## Staphylococcus aureus SAOUHSC_00638 HTH dtxR-type domain-containing protein [Q2G2L0]

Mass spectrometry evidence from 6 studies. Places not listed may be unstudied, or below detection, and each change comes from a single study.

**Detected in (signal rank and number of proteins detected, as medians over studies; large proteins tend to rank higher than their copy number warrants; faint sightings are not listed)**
* cultured cells; #770 of 1500 (5 studies, 440 to 940)

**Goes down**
* monensin-resistant mutant 1 vs susceptible parent strain, in Staphylococcus aureus USA300 JE2 strains grown in Mueller-Hinton broth: 1.4-fold (n=2)
* monensin-resistant mutant 2 vs susceptible parent strain, in Staphylococcus aureus USA300 JE2 strains grown in Mueller-Hinton broth: 1.4-fold (n=2)
* monensin-resistant mutant 3 vs susceptible parent strain, in Staphylococcus aureus USA300 JE2 strains grown in Mueller-Hinton broth: 1.3-fold (n=2)
* monensin-resistant mutant 4 vs susceptible parent strain, in Staphylococcus aureus USA300 JE2 strains grown in Mueller-Hinton broth: 1.4-fold (n=2)